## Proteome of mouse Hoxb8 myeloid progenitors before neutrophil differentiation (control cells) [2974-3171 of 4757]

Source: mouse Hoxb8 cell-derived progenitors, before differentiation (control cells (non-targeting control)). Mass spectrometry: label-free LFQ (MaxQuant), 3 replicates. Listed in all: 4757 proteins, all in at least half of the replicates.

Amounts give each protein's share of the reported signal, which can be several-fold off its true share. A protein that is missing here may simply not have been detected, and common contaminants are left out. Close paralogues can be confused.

2974. Exog Nuclease EXOG, mitochondrial; 37 ppm
2975. Golgb1 Golgin B1; 37 ppm
2976. Asf1a Histone chaperone ASF1A; 37 ppm
2977. Cnot2 CCR4-NOT transcription complex subunit 2; 37 ppm
2978. Plk1 Serine/threonine-protein kinase PLK1; 37 ppm
2979. Emg1 Ribosomal RNA small subunit methyltransferase NEP1; 37 ppm
2980. Herc4 Probable E3 ubiquitin-protein ligase HERC4; 37 ppm
2981. Hacd2 Very-long-chain (3R)-3-hydroxyacyl-CoA dehydratase 2; 37 ppm
2982. Rab3gap1 Rab3 GTPase-activating protein catalytic subunit; 37 ppm
2983. Smad2 Mothers against decapentaplegic homolog 2; 37 ppm
2984. Usp24 Ubiquitin carboxyl-terminal hydrolase 24; 37 ppm
2985. Cdk5rap3 CDK5 regulatory subunit-associated protein 3; 37 ppm
2986. Psmg4 Proteasome assembly chaperone 4; 37 ppm
2987. Ube4b Ubiquitin conjugation factor E4 B; 37 ppm
2988. Ss18 Protein SSXT; 37 ppm
2989. Hpf1 Histone PARylation factor 1; 37 ppm
2990. Twf1 Twinfilin-1; 37 ppm
2991. Tpp1 Tripeptidyl-peptidase 1; 37 ppm
2992. Hars2 Histidine--tRNA ligase, mitochondrial; 37 ppm
2993. Arsa Arylsulfatase A; 36 ppm
2994. Fastkd2 FAST kinase domain-containing protein 2, mitochondrial; 36 ppm
2995. Bmi1/Pcgf2 Polycomb complex protein BMI-1; 36 ppm
2996. Pip4k2c Phosphatidylinositol 5-phosphate 4-kinase type-2 gamma; 36 ppm
2997. Spryd4 SPRY domain-containing protein 4; 36 ppm
2998. Wdr74 WD repeat-containing protein 74; 36 ppm
2999. Rbmx RNA-binding motif protein, X chromosome; 36 ppm
3000. Bcl2l13 Bcl-2-like protein 13; 36 ppm
3001. Rabggta Geranylgeranyl transferase type-2 subunit alpha; 36 ppm
3002. Commd7 COMM domain-containing protein 7; 36 ppm
3003. Mff Mitochondrial fission factor; 36 ppm
3004. Sel1l Protein sel-1 homolog 1; 36 ppm
3005. Gimap1 GTPase IMAP family member 1; 36 ppm
3006. Gins3 DNA replication complex GINS protein PSF3; 36 ppm
3007. Ate1 Arginyl-tRNA--protein transferase 1; 36 ppm
3008. Tdp1 Tyrosyl-DNA phosphodiesterase 1; 36 ppm
3009. Wbp2 WW domain-binding protein 2; 36 ppm
3010. Snx27 Sorting nexin-27; 36 ppm
3011. Arrb1 Beta-arrestin-1; 36 ppm
3012. Ndufaf7 Protein arginine methyltransferase NDUFAF7, mitochondrial; 36 ppm
3013. Slbp Histone RNA hairpin-binding protein; 36 ppm
3014. Sltm SAFB-like transcription modulator; 36 ppm
3015. Qrich1 Transcriptional regulator QRICH1; 36 ppm
3016. Ccdc167 Coiled-coil domain-containing protein 167; 36 ppm
3017. Rnf213 E3 ubiquitin-protein ligase RNF213; 36 ppm
3018. Get4 Golgi to ER traffic protein 4 homolog; 36 ppm
3019. Zmynd8 Zinc finger, MYND-type containing 8; 36 ppm
3020. Brox BRO1 domain-containing protein BROX; 36 ppm
3021. Actr1b Beta-centractin; 35 ppm
3022. Helz Probable helicase with zinc finger domain; 35 ppm
3023. Fn1 Fibronectin; 35 ppm
3024. Lactb Serine beta-lactamase-like protein LACTB, mitochondrial; 35 ppm
3025. Gns N-acetylglucosamine-6-sulfatase; 35 ppm
3026. Pkn1 Serine/threonine-protein kinase N1; 35 ppm
3027. Spc25 Kinetochore protein Spc25; 35 ppm
3028. Fcho1 F-BAR domain only protein 1; 35 ppm
3029. Ctsc Dipeptidyl peptidase 1; 35 ppm
3030. Tram1 Translocating chain-associated membrane protein 1; 35 ppm
3031. Fads1 Acyl-CoA (8-3)-desaturase; 35 ppm
3032. Tsen34 tRNA-splicing endonuclease subunit Sen34; 35 ppm
3033. Cd2bp2 CD2 antigen cytoplasmic tail-binding protein 2; 35 ppm
3034. Lztfl1 Leucine zipper transcription factor-like protein 1; 35 ppm
3035. Yif1b Protein YIF1B; 35 ppm
3036. Ncdn Neurochondrin; 35 ppm
3037. Psmd10 26S proteasome non-ATPase regulatory subunit 10; 35 ppm
3038. Galnt1 Polypeptide N-acetylgalactosaminyltransferase 1; 35 ppm
3039. Lhpp Phospholysine phosphohistidine inorganic pyrophosphate phosphatase; 35 ppm
3040. Nek9 Serine/threonine-protein kinase Nek9; 35 ppm
3041. Ptpra Receptor-type tyrosine-protein phosphatase alpha; 35 ppm
3042. Mrps15 Small ribosomal subunit protein uS15m; 35 ppm
3043. Sgf29 SAGA-associated factor 29; 35 ppm
3044. Tigar Fructose-2,6-bisphosphatase TIGAR; 35 ppm
3045. Nkap/Nkapl NF-kappa-B-activating protein; 35 ppm
3046. Nrg1 Pro-neuregulin-1, membrane-bound isoform; 35 ppm
3047. Nek7 Serine/threonine-protein kinase Nek7; 35 ppm
3048. Gosr2 Golgi SNAP receptor complex member 2; 35 ppm
3049. Samd4a Protein Smaug homolog 1; 35 ppm
3050. Casp7 Caspase-7; 35 ppm
3051. Ube2v2 Ubiquitin-conjugating enzyme E2 variant 2; 35 ppm
3052. Rab4b Ras-related protein Rab-4B; 35 ppm
3053. Pkig cAMP-dependent protein kinase inhibitor gamma; 35 ppm
3054. Slc4a1ap Solute carrier family 4 (anion exchanger), member 1, adaptor protein; 35 ppm
3055. Steep1 STING ER exit protein; 35 ppm
3056. Eed Polycomb protein EED; 35 ppm
3057. Gla Alpha-galactosidase A; 35 ppm
3058. Ddx31 ATP-dependent DNA helicase DDX31; 35 ppm
3059. Pts 6-pyruvoyl tetrahydrobiopterin synthase; 35 ppm
3060. Rcn2 Reticulocalbin-2; 35 ppm
3061. Gfpt1 Glutamine--fructose-6-phosphate aminotransferase [isomerizing] 1; 35 ppm
3062. Clcc1 Chloride channel CLIC-like protein 1; 35 ppm
3063. Mrgbp MRG/MORF4L-binding protein; 35 ppm
3064. Znhit6 Box C/D snoRNA protein 1; 34 ppm
3065. Ldah Lipid droplet-associated hydrolase; 34 ppm
3066. Asah1 Acid ceramidase; 34 ppm
3067. Bpnt2 Golgi-resident adenosine 3',5'-bisphosphate 3'-phosphatase; 34 ppm
3068. Myo1c Unconventional myosin-Ic; 34 ppm
3069. Orc4 Origin recognition complex subunit 4; 34 ppm
3070. Ankrd13a Ankyrin repeat domain-containing protein 13A; 34 ppm
3071. Rasa1 Ras GTPase-activating protein 1; 34 ppm
3072. Nadk2 NAD kinase 2, mitochondrial; 34 ppm
3073. Sec16a Protein transport protein Sec16A; 34 ppm
3074. Mipep Mitochondrial intermediate peptidase; 34 ppm
3075. Pcid2 PCI domain-containing protein 2; 34 ppm
3076. Trmt61a tRNA (adenine(58)-N(1))-methyltransferase catalytic subunit TRMT61A; 34 ppm
3077. Nudt16l1 Tudor-interacting repair regulator protein; 34 ppm
3078. Helz2 3'-5' exoribonuclease HELZ2; 34 ppm
3079. Katna1 Katanin p60 ATPase-containing subunit A1; 34 ppm
3080. Nme4 Nucleoside diphosphate kinase, mitochondrial; 34 ppm
3081. Pwp2 Periodic tryptophan protein 2 homolog; 34 ppm
3082. Dnajc13 DnaJ heat shock protein family (Hsp40) member C13; 34 ppm
3083. Srbd1 S1 RNA-binding domain-containing protein 1; 34 ppm
3084. Cdan1 Codanin-1; 34 ppm
3085. Utp14a U3 small nucleolar RNA-associated protein 14 homolog A; 34 ppm
3086. Uba3 NEDD8-activating enzyme E1 catalytic subunit; 34 ppm
3087. Map6 Microtubule-associated protein 6; 34 ppm
3088. IntS13 Integrator complex subunit 13; 34 ppm
3089. Acot2 Acyl-coenzyme A thioesterase 2, mitochondrial; 34 ppm
3090. Tsr2 Pre-rRNA-processing protein TSR2 homolog; 34 ppm
3091. Tbcc Tubulin-specific chaperone C; 34 ppm
3092. Cpa3 Mast cell carboxypeptidase A; 34 ppm
3093. Ric8a Chaperone Ric-8A; 34 ppm
3094. Ptpn2 Tyrosine-protein phosphatase non-receptor type 2; 34 ppm
3095. Srek1 Splicing regulatory glutamine/lysine-rich protein 1; 34 ppm
3096. Sts Steryl-sulfatase; 34 ppm
3097. Camk2g Calcium/calmodulin-dependent protein kinase type II subunit gamma; 34 ppm
3098. Cd82 CD82 antigen; 34 ppm
3099. Orc3 Origin recognition complex subunit 3; 34 ppm
3100. Gemin4 Gem (Nuclear organelle) associated protein 4; 34 ppm
3101. Wdr6 tRNA (34-2'-O)-methyltransferase regulator WDR6; 34 ppm
3102. Eci2 Enoyl-CoA delta isomerase 2; 34 ppm
3103. Pccb Propionyl-CoA carboxylase beta chain, mitochondrial; 34 ppm
3104. Cep43 Centrosomal protein 43; 34 ppm
3105. Myo5a Unconventional myosin-Va; 34 ppm
3106. Mob2 MOB kinase activator 2; 34 ppm
3107. Iws1 Protein IWS1 homolog; 34 ppm
3108. Fastkd5 FAST kinase domain-containing protein 5, mitochondrial; 34 ppm
3109. Pdlim7 PDZ and LIM domain protein 7; 33 ppm
3110. Il16 Pro-interleukin-16; 33 ppm
3111. Gsk3b Glycogen synthase kinase-3 beta; 33 ppm
3112. Ndufaf3 NADH dehydrogenase [ubiquinone] 1 alpha subcomplex assembly factor 3; 33 ppm
3113. Acox3 Peroxisomal acyl-coenzyme A oxidase 3; 33 ppm
3114. Rnf13 E3 ubiquitin-protein ligase RNF13; 33 ppm
3115. Sra1 Steroid receptor RNA activator 1; 33 ppm
3116. Acbd6 Acyl-CoA-binding domain-containing protein 6; 33 ppm
3117. Exosc9 Exosome complex component RRP45; 33 ppm
3118. Setx Probable helicase senataxin; 33 ppm
3119. Dtd1 D-aminoacyl-tRNA deacylase 1; 33 ppm
3120. Trip10 Cdc42-interacting protein 4; 33 ppm
3121. Galns N-acetylgalactosamine-6-sulfatase; 33 ppm
3122. Rgcc Regulator of cell cycle RGCC; 33 ppm
3123. Noa1 Nitric oxide-associated protein 1; 33 ppm
3124. Hagh Hydroxyacylglutathione hydrolase, mitochondrial; 33 ppm
3125. Czib CXXC motif containing zinc binding protein; 33 ppm
3126. Nxn Nucleoredoxin; 33 ppm
3127. Prkar2a cAMP-dependent protein kinase type II-alpha regulatory subunit; 33 ppm
3128. Abcb7 Iron-sulfur clusters transporter ABCB7, mitochondrial; 33 ppm
3129. Cdipt CDP-diacylglycerol--inositol 3-phosphatidyltransferase; 33 ppm
3130. Tex30 Testis-expressed protein 30; 33 ppm
3131. Ccdc88b Coiled-coil domain-containing protein 88B; 33 ppm
3132. Asf1b Histone chaperone ASF1B; 33 ppm
3133. Qtrt1 Queuine tRNA-ribosyltransferase catalytic subunit 1; 33 ppm
3134. Ube2q1 Ubiquitin-conjugating enzyme E2 Q1; 33 ppm
3135. Etfdh Electron transfer flavoprotein-ubiquinone oxidoreductase, mitochondrial; 33 ppm
3136. Fech Ferrochelatase, mitochondrial; 33 ppm
3137. Renbp N-acylglucosamine 2-epimerase; 33 ppm
3138. Gemin6 Gem-associated protein 6; 33 ppm
3139. Mrpl47 Large ribosomal subunit protein uL29m; 33 ppm
3140. Tut1 Speckle targeted PIP5K1A-regulated poly(A) polymerase; 33 ppm
3141. Ddx10 Probable ATP-dependent RNA helicase DDX10; 33 ppm
3142. Alg5 Dolichyl-phosphate beta-glucosyltransferase; 33 ppm
3143. Use1 Vesicle transport protein USE1; 33 ppm
3144. Hspa13 Heat shock 70 kDa protein 13; 33 ppm
3145. Guf1 Translation factor Guf1, mitochondrial; 33 ppm
3146. Hmmr Hyaluronan mediated motility receptor; 33 ppm
3147. Cebpb CCAAT/enhancer-binding protein beta; 33 ppm
3148. Necap2 Adaptin ear-binding coat-associated protein 2; 33 ppm
3149. Gnaq Guanine nucleotide-binding protein G(q) subunit alpha; 33 ppm
3150. Lss Lanosterol synthase; 33 ppm
3151. Map3k20 Mitogen-activated protein kinase kinase kinase 20; 33 ppm
3152. Rapgef2 Rap guanine nucleotide exchange factor 2; 32 ppm
3153. Picalm Phosphatidylinositol-binding clathrin assembly protein; 32 ppm
3154. Rlf Rearranged L-myc fusion sequence; 32 ppm
3155. Trmt1 tRNA (guanine(26)-N(2))-dimethyltransferase; 32 ppm
3156. Snx17 Sorting nexin-17; 32 ppm
3157. Senp3 Sentrin-specific protease 3; 32 ppm
3158. Cwf19l1 CWF19-like protein 1; 32 ppm
3159. Pals2 Protein PALS2; 32 ppm
3160. Tmem59 Transmembrane protein 59; 32 ppm
3161. Mrps18b Small ribosomal subunit protein mS40; 32 ppm
3162. Oxr1 Oxidation resistance protein 1; 32 ppm
3163. Shc1 SHC-transforming protein 1; 32 ppm
3164. Spast Spastin; 32 ppm
3165. Mrpl14 Large ribosomal subunit protein uL14m; 32 ppm
3166. Ctdspl2 CTD small phosphatase-like protein 2; 32 ppm
3167. Kpna6 Importin subunit alpha-7; 32 ppm
3168. Ppwd1 Peptidylprolyl isomerase domain and WD repeat-containing protein 1; 32 ppm
3169. Cog5 Conserved oligomeric Golgi complex subunit 5; 32 ppm
3170. Tox4 TOX high mobility group box family member 4; 32 ppm
3171. Ccna2 Cyclin-A2; 32 ppm